# Dal2-3xFLAG pull-down versus untagged control in fission yeast (Schizosaccharomyces pombe) at 500 mM NaCl

Fission yeast cells carrying Dal2, a probable allantoicase, tagged with 3xFLAG at its native locus were grown in rich medium at 30°C. Dal2 was included in a screen of predicted transcription factors. Anti-FLAG immunoprecipitation was performed at a stringent 500 mM NaCl and compared with pull-downs from an untagged strain. High salt strips weaker and nonspecific binders, so proteins that remain enriched are likely stably associated partners.

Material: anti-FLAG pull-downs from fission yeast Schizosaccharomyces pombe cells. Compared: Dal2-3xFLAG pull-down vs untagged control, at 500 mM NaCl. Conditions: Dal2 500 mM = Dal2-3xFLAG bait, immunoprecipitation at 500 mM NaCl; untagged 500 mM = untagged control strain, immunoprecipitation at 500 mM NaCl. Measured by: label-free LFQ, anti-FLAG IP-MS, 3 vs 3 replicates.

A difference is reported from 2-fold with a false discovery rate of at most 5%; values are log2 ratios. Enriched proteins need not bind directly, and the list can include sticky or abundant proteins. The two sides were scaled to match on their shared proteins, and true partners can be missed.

Of 120 proteins compared, 2 were enriched.

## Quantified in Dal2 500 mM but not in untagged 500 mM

| Gene name | Accession | Protein | Replicates detected |
| --- | --- | --- | --- |
| SPAC1F7.09c | Q09913 | Probable allantoicase | 3/3 |
| moc3 | Q9UT46 | Transcriptional regulatory protein moc3 | 3/3 |

Besides the tagged allantoicase bait, the transcriptional regulator Moc3 is enriched. Its retention at high salt points to a stable association with Dal2. Both were detected only in the tagged pull-downs.